== Rattus norvegicus Unc13a, Protein unc-13 homolog A ==

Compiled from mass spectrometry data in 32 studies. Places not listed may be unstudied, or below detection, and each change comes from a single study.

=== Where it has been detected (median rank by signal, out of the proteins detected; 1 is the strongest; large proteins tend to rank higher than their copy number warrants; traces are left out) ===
lateral septum | no. 350 of 3800 (1 study)
medial prefrontal cortex | no. 700 of 4500 (1 study)
frontal cortex | no. 950 of 5800 (2 studies, 350 to 1600)
cerebellum molecular layer | no. 940 of 5100 (1 study)
medial amygdala | no. 1200 of 4500 (1 study)
hippocampus | no. 1200 of 4400 (9 studies, middle half 900 to 1400)
neocortex | no. 1200 of 3300 (1 study)
cerebral cortex | no. 1300 of 3900 (1 study)
cerebellar white matter | no. 1500 of 4900 (1 study)
nucleus accumbens | no. 1900 of 5900 (2 studies, 870 to 2900)
brain | no. 1500 of 3300 (7 studies, 1100 to 2500)
spinal cord | no. 2200 of 6200 (3 studies, 1000 to 2300)
neurointermediate lobe of pituitary | no. 2700 of 7400 (2 studies, 2000 to 3400)
cortical neurons | no. 2300 of 4700 (1 study)

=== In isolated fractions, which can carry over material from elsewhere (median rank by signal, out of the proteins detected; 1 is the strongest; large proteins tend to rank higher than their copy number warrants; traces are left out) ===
frontal cortex, synaptosomes | no. 290 of 6700 (1 study)
cultured neurons, membranes | no. 310 of 2300 (1 study)
hippocampus, synaptoneurosomes | no. 930 of 3800 (1 study)

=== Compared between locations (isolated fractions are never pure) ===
synaptic vesicle fraction vs synaptosome fraction — Rattus norvegicus brain — 13× lower (n=3)